# Small molecules in feces of mice colonized with a five-member defined gut bacterial community

Germ-free adult male Swiss Webster mice were colonized with five human gut bacteria (Bacteroides thetaiotaomicron, Edwardsiella tarda, Collinsella aerofaciens, Eubacterium rectale and Parabacteroides distasonis) and feces were collected four weeks later. This community lacks Clostridium sporogenes, the amino-acid-fermenting member of the related six-member community. Metabolites were measured by reversed-phase LC-MS in positive mode and matched to authentic standards; names joined by 'or' are unresolved isomers.

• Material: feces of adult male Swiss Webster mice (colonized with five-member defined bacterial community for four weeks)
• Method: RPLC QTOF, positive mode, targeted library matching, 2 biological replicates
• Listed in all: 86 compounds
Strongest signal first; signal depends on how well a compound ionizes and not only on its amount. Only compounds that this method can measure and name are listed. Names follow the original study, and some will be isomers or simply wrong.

{"rank": 1, "metabolite": "Choline"}
{"rank": 2, "metabolite": "Proline"}
{"rank": 3, "metabolite": "Phenylalanine"}
{"rank": 4, "metabolite": "Allo-isoleucine or Isoleucine"}
{"rank": 5, "metabolite": "Glutamic acid or N-Methyl-aspartic acid"}
{"rank": 6, "metabolite": "Tyrosine"}
{"rank": 7, "metabolite": "Creatinine"}
{"rank": 8, "metabolite": "Methionine"}
{"rank": 9, "metabolite": "Methylnicotinic acid"}
{"rank": 10, "metabolite": "Tryptophan"}
{"rank": 11, "metabolite": "Glutamine"}
{"rank": 12, "metabolite": "N-Acetylputrescine"}
{"rank": 13, "metabolite": "Creatine"}
{"rank": 14, "metabolite": "Aspartic acid"}
{"rank": 15, "metabolite": "Nicotinic acid or Picolinic acid"}
{"rank": 16, "metabolite": "4-Hydroxyproline or 5-Aminolevulinic acid"}
{"rank": 17, "metabolite": "O-Acetylserine"}
{"rank": 18, "metabolite": "1-Aminocyclopropane-1-carboxylic acid"}
{"rank": 19, "metabolite": "Serine"}
{"rank": 20, "metabolite": "Pyroglutamic acid"}
{"rank": 21, "metabolite": "Glycerophosphocholine"}
{"rank": 22, "metabolite": "Betaine"}
{"rank": 23, "metabolite": "Lysine"}
{"rank": 24, "metabolite": "Citrulline"}
{"rank": 25, "metabolite": "Cadaverine"}
{"rank": 26, "metabolite": "5'-Methylthioadenosine"}
{"rank": 27, "metabolite": "Inosine"}
{"rank": 28, "metabolite": "Histidine"}
{"rank": 29, "metabolite": "Allantoin"}
{"rank": 30, "metabolite": "Sphinganine"}
{"rank": 31, "metabolite": "Nicotinamide"}
{"rank": 32, "metabolite": "Cinnamoylglycine"}
{"rank": 33, "metabolite": "Trigonelline"}
{"rank": 34, "metabolite": "Urocanic acid"}
{"rank": 35, "metabolite": "Deoxycarnitine"}
{"rank": 36, "metabolite": "Carnitine"}
{"rank": 37, "metabolite": "N-Acetylmethionine"}
{"rank": 38, "metabolite": "Putrescine"}
{"rank": 39, "metabolite": "N-Acetylasparagine"}
{"rank": 40, "metabolite": "Galactitol or Mannitol"}
{"rank": 41, "metabolite": "Pyridoxamine"}
{"rank": 42, "metabolite": "Cytidine"}
{"rank": 43, "metabolite": "Palmitic acid"}
{"rank": 44, "metabolite": "Homocitrulline"}
{"rank": 45, "metabolite": "4-Guanidinobutanoic acid"}
{"rank": 46, "metabolite": "1-Methylnicotinamide"}
{"rank": 47, "metabolite": "Kynurenic acid"}
{"rank": 48, "metabolite": "Uracil"}
{"rank": 49, "metabolite": "Pyridoxine"}
{"rank": 50, "metabolite": "2,6-Dimethoxybenzoic acid"}
{"rank": 51, "metabolite": "Xanthurenic acid"}
{"rank": 52, "metabolite": "Amino(4-hydroxycyclohexyl)acetic acid"}
{"rank": 53, "metabolite": "N-Acetylglutamic acid"}
{"rank": 54, "metabolite": "Methyl indole-3-acetate"}
{"rank": 55, "metabolite": "3-Methyladenine"}
{"rank": 56, "metabolite": "3-Hydroxy-2-methyl-4-pyrone"}
{"rank": 57, "metabolite": "Adenosine"}
{"rank": 58, "metabolite": "Taurine"}
{"rank": 59, "metabolite": "1-Methyladenosine"}
{"rank": 60, "metabolite": "Hexose"}
{"rank": 61, "metabolite": "Ferulic acid"}
{"rank": 62, "metabolite": "Uridine"}
{"rank": 63, "metabolite": "Gluconolactone or Gulonic acid gamma-lactone"}
{"rank": 64, "metabolite": "Rhamnose or Fucose"}
{"rank": 65, "metabolite": "5-Hydroxytryptophan"}
{"rank": 66, "metabolite": "Syringic acid"}
{"rank": 67, "metabolite": "Deoxycytidine"}
{"rank": 68, "metabolite": "Adenine"}
{"rank": 69, "metabolite": "Hydroxyphenyllactic acid"}
{"rank": 70, "metabolite": "4-Hydroxyphenylacetic acid"}
{"rank": 71, "metabolite": "8-Hydroxyquinoline"}
{"rank": 72, "metabolite": "Thymine"}
{"rank": 73, "metabolite": "4-Pyridoxic acid"}
{"rank": 74, "metabolite": "Isovalerylglycine"}
{"rank": 75, "metabolite": "1,5,6,7-Tetrahydro-4H-indol-4-one"}
{"rank": 76, "metabolite": "Acetylcarnitine"}
{"rank": 77, "metabolite": "Propyl gallate"}
{"rank": 78, "metabolite": "Azelaic acid"}
{"rank": 79, "metabolite": "Dihydrouracil"}
{"rank": 80, "metabolite": "Pentadecanoic acid"}
{"rank": 81, "metabolite": "Tyramine"}
{"rank": 82, "metabolite": "Fumaric acid"}
{"rank": 83, "metabolite": "p-Coumaric acid"}
{"rank": 84, "metabolite": "Gallic acid"}
{"rank": 85, "metabolite": "MG 14:0"}
{"rank": 86, "metabolite": "Citric acid"}

Choline and free amino acids such as proline, phenylalanine and isoleucine dominate, while bacterial products including N-acetylputrescine and cadaverine are also detected. Signal strength depends on ionization efficiency, so ranks are not a direct measure of amount.